## Blood neutrophil proteome in metastatic triple-negative breast cancer compared with healthy women

Neutrophils were isolated from fresh blood of women with metastatic triple-negative breast cancer and of age-matched healthy women, and equal cell numbers were analysed by label-free mass spectrometry. Triple-negative breast cancer lacks estrogen, progesterone and HER2 receptors, and patients with metastatic disease often have more circulating neutrophils. Some of the patients had received chemotherapy before sampling.

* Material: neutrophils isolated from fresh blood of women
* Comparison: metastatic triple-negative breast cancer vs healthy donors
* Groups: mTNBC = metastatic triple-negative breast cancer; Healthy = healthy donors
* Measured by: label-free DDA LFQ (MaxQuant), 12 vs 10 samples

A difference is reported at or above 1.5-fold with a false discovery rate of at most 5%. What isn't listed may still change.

Of 1685 proteins compared, 1 was higher and 1 lower in “mTNBC” than in “Healthy”.

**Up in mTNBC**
gene,protein_id,description,fold_change
RPL18,Q07020,Large ribosomal subunit protein eL18,2-fold

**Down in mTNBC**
gene,protein_id,name,fold_change
SPCS1,Q9Y6A9,Signal peptidase complex subunit 1,2.2-fold

Few proteins pass a strict test for a difference between patient and donor neutrophils. The study itself, using a less strict test, reported over a hundred differing proteins, including higher granule proteins such as myeloperoxidase, elastase and lysozyme in patients. Among those passing the strict test, the ribosomal protein RPL18 is higher in patients, while the signal peptidase subunit SPCS1 is lower. The patient group mixes chemotherapy-naive women with women who received chemotherapy either within the year before sampling or longer ago.